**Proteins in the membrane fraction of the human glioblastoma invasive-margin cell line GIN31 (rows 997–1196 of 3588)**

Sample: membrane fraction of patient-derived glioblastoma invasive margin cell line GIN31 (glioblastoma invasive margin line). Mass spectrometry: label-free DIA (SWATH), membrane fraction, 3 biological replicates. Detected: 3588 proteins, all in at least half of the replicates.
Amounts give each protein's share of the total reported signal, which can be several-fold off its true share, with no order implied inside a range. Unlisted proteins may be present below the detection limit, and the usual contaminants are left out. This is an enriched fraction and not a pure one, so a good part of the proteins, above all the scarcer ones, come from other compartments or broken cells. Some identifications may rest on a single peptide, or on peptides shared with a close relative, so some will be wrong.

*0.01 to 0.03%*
{"Gene name": "ACAD9", "Name": "Complex I assembly factor ACAD9, mitochondrial"}
{"Gene name": "ADAMTS1", "Name": "A disintegrin and metalloproteinase with thrombospondin motifs 1"}
{"Gene name": "AIMP1", "Name": "Aminoacyl tRNA synthase complex-interacting multifunctional protein 1"}
{"Gene name": "ALDH2", "Name": "Aldehyde dehydrogenase, mitochondrial"}
{"Gene name": "ALDH7A1", "Name": "Alpha-aminoadipic semialdehyde dehydrogenase"}
{"Gene name": "ALG2", "Name": "Alpha-1,3/1,6-mannosyltransferase ALG2"}
{"Gene name": "AMPD2", "Name": "AMP deaminase 2"}
{"Gene name": "ARF1", "Name": "ADP-ribosylation factor 1"}
{"Gene name": "ARF5", "Name": "ADP-ribosylation factor 5"}
{"Gene name": "ARFGAP3", "Name": "ADP-ribosylation factor GTPase-activating protein 3"}
{"Gene name": "ARHGAP1", "Name": "Rho GTPase-activating protein 1"}
{"Gene name": "ARHGEF2", "Name": "Rho guanine nucleotide exchange factor 2"}
{"Gene name": "ASS1", "Name": "Argininosuccinate synthase"}
{"Gene name": "ATP13A1", "Name": "Endoplasmic reticulum transmembrane helix translocase"}
{"Gene name": "ATP5ME", "Name": "ATP synthase F(0) complex subunit e, mitochondrial"}
{"Gene name": "ATP5MJ", "Name": "ATP synthase F(0) complex subunit j, mitochondrial"}
{"Gene name": "ATP5PD", "Name": "ATP synthase peripheral stalk subunit d, mitochondrial"}
{"Gene name": "ATP6V0A1", "Name": "V-type proton ATPase 116 kDa subunit a 1"}
{"Gene name": "ATP6V1B2", "Name": "V-type proton ATPase subunit B, brain isoform"}
{"Gene name": "B2M", "Name": "Beta-2-microglobulin"}
{"Gene name": "B4GALT1", "Name": "Beta-1,4-galactosyltransferase 1"}
{"Gene name": "BCAP29", "Name": "B-cell receptor-associated protein 29"}
{"Gene name": "BET1", "Name": "BET1 homolog"}
{"Gene name": "C11orf68", "Name": "UPF0696 protein C11orf68"}
{"Gene name": "CAPN2", "Name": "Calpain-2 catalytic subunit"}
{"Gene name": "CAST", "Name": "Calpastatin"}
{"Gene name": "CAT", "Name": "Catalase"}
{"Gene name": "CCDC47", "Name": "PAT complex subunit CCDC47"}
{"Gene name": "CD46", "Name": "Membrane cofactor protein"}
{"Gene name": "CDC37", "Name": "Hsp90 co-chaperone Cdc37"}
{"Gene name": "CDIPT", "Name": "CDP-diacylglycerol--inositol 3-phosphatidyltransferase"}
{"Gene name": "CFL2", "Name": "Cofilin-2"}
{"Gene name": "CHMP1A", "Name": "Charged multivesicular body protein 1a"}
{"Gene name": "CIRBP", "Name": "Cold-inducible RNA-binding protein"}
{"Gene name": "CLINT1", "Name": "Clathrin interactor 1"}
{"Gene name": "CLPTM1", "Name": "Putative lipid scramblase CLPTM1"}
{"Gene name": "COL5A1", "Name": "Collagen alpha-1(V) chain"}
{"Gene name": "COPG1", "Name": "Coatomer subunit gamma-1"}
{"Gene name": "COX6B1", "Name": "Cytochrome c oxidase subunit 6B1"}
{"Gene name": "CPNE1", "Name": "Copine-1"}
{"Gene name": "CRYZ", "Name": "Quinone oxidoreductase"}
{"Gene name": "CTSC", "Name": "Dipeptidyl peptidase 1"}
{"Gene name": "CTTN", "Name": "Src substrate cortactin"}
{"Gene name": "CYB5B", "Name": "Cytochrome b5 type B"}
{"Gene name": "CYFIP1", "Name": "Cytoplasmic FMR1-interacting protein 1"}
{"Gene name": "DAZAP1", "Name": "DAZ-associated protein 1"}
{"Gene name": "DDX39B", "Name": "Spliceosome RNA helicase DDX39B"}
{"Gene name": "DYSF", "Name": "Dysferlin"}
{"Gene name": "EEFSEC", "Name": "Selenocysteine-specific elongation factor"}
{"Gene name": "EGFR", "Name": "Epidermal growth factor receptor"}
{"Gene name": "EIF3D", "Name": "Eukaryotic translation initiation factor 3 subunit D"}
{"Gene name": "EIF3G", "Name": "Eukaryotic translation initiation factor 3 subunit G"}
{"Gene name": "EIF3I", "Name": "Eukaryotic translation initiation factor 3 subunit I"}
{"Gene name": "EIF4A2", "Name": "Eukaryotic initiation factor 4A-II"}
{"Gene name": "ELOVL5", "Name": "Very long chain fatty acid elongase 5"}
{"Gene name": "EMC7", "Name": "Endoplasmic reticulum membrane protein complex subunit 7"}
{"Gene name": "ENAH", "Name": "Protein enabled homolog"}
{"Gene name": "EPB41L2", "Name": "Band 4.1-like protein 2"}
{"Gene name": "EPRS1", "Name": "Bifunctional glutamate/proline--tRNA ligase"}
{"Gene name": "ERAL1", "Name": "GTPase Era, mitochondrial"}
{"Gene name": "ERGIC2", "Name": "Endoplasmic reticulum-Golgi intermediate compartment protein 2"}
{"Gene name": "ERLIN1", "Name": "Erlin-1"}
{"Gene name": "ERP44", "Name": "Endoplasmic reticulum resident protein 44"}
{"Gene name": "EWSR1", "Name": "RNA-binding protein EWS"}
{"Gene name": "FAF2", "Name": "FAS-associated factor 2"}
{"Gene name": "FAM98A", "Name": "Protein FAM98A"}
{"Gene name": "FAP", "Name": "Prolyl endopeptidase FAP"}
{"Gene name": "FARSA", "Name": "Phenylalanine--tRNA ligase alpha subunit"}
{"Gene name": "FASN", "Name": "Fatty acid synthase"}
{"Gene name": "FNDC3A", "Name": "Fibronectin type-III domain-containing protein 3A"}
{"Gene name": "FSTL1", "Name": "Follistatin-related protein 1"}
{"Gene name": "FXR2", "Name": "RNA-binding protein FXR2"}
{"Gene name": "G3BP2", "Name": "Ras GTPase-activating protein-binding protein 2"}
{"Gene name": "GADD45GIP1", "Name": "Large ribosomal subunit protein mL64"}
{"Gene name": "GET3", "Name": "ATPase GET3"}
{"Gene name": "GLO1", "Name": "Lactoylglutathione lyase"}
{"Gene name": "GOLGA5", "Name": "Golgin subfamily A member 5"}
{"Gene name": "GPAA1", "Name": "GPI-anchor transamidase component GPAA1"}
{"Gene name": "HACD3", "Name": "Very-long-chain (3R)-3-hydroxyacyl-CoA dehydratase 3"}
{"Gene name": "HEXB", "Name": "Beta-hexosaminidase subunit beta"}
{"Gene name": "HLA-H", "Name": "Putative HLA class I histocompatibility antigen, alpha chain H"}
{"Gene name": "HMGB3", "Name": "High mobility group protein B3"}
{"Gene name": "HMOX2", "Name": "Heme oxygenase 2"}
{"Gene name": "HNRNPDL", "Name": "Heterogeneous nuclear ribonucleoprotein D-like"}
{"Gene name": "HRAS", "Name": "GTPase HRas"}
{"Gene name": "HSD17B4", "Name": "Peroxisomal multifunctional enzyme type 2"}
{"Gene name": "IDH3B", "Name": "Isocitrate dehydrogenase [NAD] subunit beta, mitochondrial"}
{"Gene name": "IGF2BP2", "Name": "Insulin-like growth factor 2 mRNA-binding protein 2"}
{"Gene name": "ITGA7", "Name": "Integrin alpha-7"}
{"Gene name": "ITM2B", "Name": "Integral membrane protein 2B"}
{"Gene name": "KANK2", "Name": "KN motif and ankyrin repeat domain-containing protein 2"}
{"Gene name": "KIF5B", "Name": "Kinesin-1 heavy chain"}
{"Gene name": "KPNB1", "Name": "Importin subunit beta-1"}
{"Gene name": "LAMB1", "Name": "Laminin subunit beta-1"}
{"Gene name": "LAMTOR2", "Name": "Ragulator complex protein LAMTOR2"}
{"Gene name": "LDLR", "Name": "Low-density lipoprotein receptor"}
{"Gene name": "LNPEP", "Name": "Leucyl-cystinyl aminopeptidase"}
{"Gene name": "LRP12", "Name": "Low-density lipoprotein receptor-related protein 12"}
{"Gene name": "LRRC47", "Name": "Leucine-rich repeat-containing protein 47"}
{"Gene name": "MAP3K20", "Name": "Mitogen-activated protein kinase kinase kinase 20"}
{"Gene name": "MAP7D1", "Name": "MAP7 domain-containing protein 1"}
{"Gene name": "MAPK1", "Name": "Mitogen-activated protein kinase 1"}
{"Gene name": "MAPK15", "Name": "Mitogen-activated protein kinase 15"}
{"Gene name": "MAPRE1", "Name": "Microtubule-associated protein RP/EB family member 1"}
{"Gene name": "MBOAT7", "Name": "Membrane-bound acylglycerophosphatidylinositol O-acyltransferase MBOAT7"}
{"Gene name": "MFSD1", "Name": "Lysosomal dipeptide transporter MFSD1"}
{"Gene name": "MIA3", "Name": "Transport and Golgi organization protein 1 homolog"}
{"Gene name": "MMUT", "Name": "Methylmalonyl-CoA mutase, mitochondrial"}
{"Gene name": "MOGS", "Name": "Mannosyl-oligosaccharide glucosidase"}
{"Gene name": "MOSPD2", "Name": "Motile sperm domain-containing protein 2"}
{"Gene name": "MRC2", "Name": "C-type mannose receptor 2"}
{"Gene name": "MRPL17", "Name": "Large ribosomal subunit protein bL17m"}
{"Gene name": "MRPS12", "Name": "Small ribosomal subunit protein uS12m"}
{"Gene name": "MRPS23", "Name": "Small ribosomal subunit protein mS23"}
{"Gene name": "MTCH1", "Name": "Mitochondrial carrier homolog 1"}
{"Gene name": "MYH10", "Name": "Myosin-10"}
{"Gene name": "MYLK", "Name": "Myosin light chain kinase, smooth muscle"}
{"Gene name": "MYO5A", "Name": "Unconventional myosin-Va"}
{"Gene name": "MYO6", "Name": "Unconventional myosin-VI"}
{"Gene name": "NACA", "Name": "Nascent polypeptide-associated complex subunit alpha, muscle-specific form"}
{"Gene name": "NAGK", "Name": "N-acetyl-D-glucosamine kinase"}
{"Gene name": "NAP1L4", "Name": "Nucleosome assembly protein 1-like 4"}
{"Gene name": "NARS1", "Name": "Asparagine--tRNA ligase, cytoplasmic"}
{"Gene name": "NCKAP1", "Name": "Nck-associated protein 1"}
{"Gene name": "NDUFA10", "Name": "NADH dehydrogenase [ubiquinone] 1 alpha subcomplex subunit 10, mitochondrial"}
{"Gene name": "NDUFA6", "Name": "NADH dehydrogenase [ubiquinone] 1 alpha subcomplex subunit 6"}
{"Gene name": "NDUFS3", "Name": "NADH dehydrogenase [ubiquinone] iron-sulfur protein 3, mitochondrial"}
{"Gene name": "NDUFS7", "Name": "NADH dehydrogenase [ubiquinone] iron-sulfur protein 7, mitochondrial"}
{"Gene name": "NDUFV2", "Name": "NADH dehydrogenase [ubiquinone] flavoprotein 2, mitochondrial"}
{"Gene name": "NEU1", "Name": "Sialidase-1"}
{"Gene name": "NIPSNAP2", "Name": "Protein NipSnap homolog 2"}
{"Gene name": "NMD3", "Name": "60S ribosomal export protein NMD3"}
{"Gene name": "NME1", "Name": "Nucleoside diphosphate kinase A"}
{"Gene name": "NOTCH2", "Name": "Neurogenic locus notch homolog protein 2"}
{"Gene name": "NPEPPS", "Name": "Puromycin-sensitive aminopeptidase"}
{"Gene name": "OPA1", "Name": "Dynamin-like GTPase OPA1, mitochondrial"}
{"Gene name": "P4HA1", "Name": "Prolyl 4-hydroxylase subunit alpha-1"}
{"Gene name": "PALS2", "Name": "Protein PALS2"}
{"Gene name": "PDLIM5", "Name": "PDZ and LIM domain protein 5"}
{"Gene name": "PEX14", "Name": "Peroxisomal membrane protein PEX14"}
{"Gene name": "PGAM1", "Name": "Phosphoglycerate mutase 1"}
{"Gene name": "PGAM5", "Name": "Serine/threonine-protein phosphatase PGAM5, mitochondrial"}
{"Gene name": "PGLS", "Name": "6-phosphogluconolactonase"}
{"Gene name": "PI4K2A", "Name": "Phosphatidylinositol 4-kinase type 2-alpha"}
{"Gene name": "PIGT", "Name": "GPI-anchor transamidase component PIGT"}
{"Gene name": "PPP1CB", "Name": "Serine/threonine-protein phosphatase PP1-beta catalytic subunit"}
{"Gene name": "PPP1R7", "Name": "Protein phosphatase 1 regulatory subunit 7"}
{"Gene name": "PRMT1", "Name": "Protein arginine N-methyltransferase 1"}
{"Gene name": "PROCR", "Name": "Endothelial protein C receptor"}
{"Gene name": "PSMA7", "Name": "Proteasome subunit alpha type-7"}
{"Gene name": "PSMB6", "Name": "Proteasome subunit beta type-6"}
{"Gene name": "PSMC5", "Name": "26S proteasome regulatory subunit 8"}
{"Gene name": "PTPRF", "Name": "Receptor-type tyrosine-protein phosphatase F"}
{"Gene name": "PYCR1", "Name": "Pyrroline-5-carboxylate reductase 1, mitochondrial"}
{"Gene name": "PYCR2", "Name": "Pyrroline-5-carboxylate reductase 2"}
{"Gene name": "RAB27A", "Name": "Ras-related protein Rab-27A"}
{"Gene name": "RAB8B", "Name": "Ras-related protein Rab-8B"}
{"Gene name": "RAI14", "Name": "Ankycorbin"}
{"Gene name": "RANBP1", "Name": "Ran-specific GTPase-activating protein"}
{"Gene name": "RARS1", "Name": "Arginine--tRNA ligase, cytoplasmic"}
{"Gene name": "RSU1", "Name": "Ras suppressor protein 1"}
{"Gene name": "SAMM50", "Name": "Sorting and assembly machinery component 50 homolog"}
{"Gene name": "SAR1A", "Name": "Small COPII coat GTPase SAR1A"}
{"Gene name": "SCAMP3", "Name": "Secretory carrier-associated membrane protein 3"}
{"Gene name": "SCAMP4", "Name": "Secretory carrier-associated membrane protein 4"}
{"Gene name": "SEMA7A", "Name": "Semaphorin-7A"}
{"Gene name": "SERPING1", "Name": "Plasma protease C1 inhibitor"}
{"Gene name": "SLC12A4", "Name": "Solute carrier family 12 member 4"}
{"Gene name": "SLC31A1", "Name": "High affinity copper uptake protein 1"}
{"Gene name": "SLC52A2", "Name": "Solute carrier family 52, riboflavin transporter, member 2"}
{"Gene name": "SMC4", "Name": "Structural maintenance of chromosomes protein 4"}
{"Gene name": "SNRPB", "Name": "Small nuclear ribonucleoprotein-associated proteins B and B'"}
{"Gene name": "SNRPD3", "Name": "Small nuclear ribonucleoprotein Sm D3"}
{"Gene name": "SNX4", "Name": "Sorting nexin-4"}
{"Gene name": "SPARC", "Name": "SPARC"}
{"Gene name": "SPTLC1", "Name": "Serine palmitoyltransferase 1"}
{"Gene name": "SRM", "Name": "Spermidine synthase"}
{"Gene name": "SRP9", "Name": "Signal recognition particle 9 kDa protein"}
{"Gene name": "SRSF6", "Name": "Serine/arginine-rich splicing factor 6"}
{"Gene name": "STK24", "Name": "Serine/threonine-protein kinase 24"}
{"Gene name": "STMN1", "Name": "Stathmin"}
{"Gene name": "STRAP", "Name": "Serine-threonine kinase receptor-associated protein"}
{"Gene name": "STX12", "Name": "Syntaxin-12"}
{"Gene name": "STX5", "Name": "Syntaxin-5"}
{"Gene name": "TALDO1", "Name": "Transaldolase"}
{"Gene name": "TBCB", "Name": "Tubulin-folding cofactor B"}
{"Gene name": "TBL2", "Name": "Transducin beta-like protein 2"}
{"Gene name": "TFG", "Name": "Protein TFG"}
{"Gene name": "TOR1AIP2", "Name": "Torsin-1A-interacting protein 2"}
{"Gene name": "TRIM56", "Name": "E3 ubiquitin-protein ligase TRIM56"}
{"Gene name": "TXNRD1", "Name": "Thioredoxin reductase 1, cytoplasmic"}
{"Gene name": "UBE2I", "Name": "SUMO-conjugating enzyme UBC9"}
{"Gene name": "UQCRFS1", "Name": "Cytochrome b-c1 complex subunit Rieske, mitochondrial"}
{"Gene name": "UQCRQ", "Name": "Cytochrome b-c1 complex subunit 8"}
{"Gene name": "UTRN", "Name": "Utrophin"}
{"Gene name": "VPS29", "Name": "Vacuolar protein sorting-associated protein 29"}
{"Gene name": "WASL", "Name": "Actin nucleation-promoting factor WASL"}
{"Gene name": "YES1", "Name": "Tyrosine-protein kinase Yes"}
{"Gene name": "YIPF3", "Name": "Protein YIPF3"}
{"Gene name": "ZDHHC20", "Name": "Palmitoyltransferase ZDHHC20"}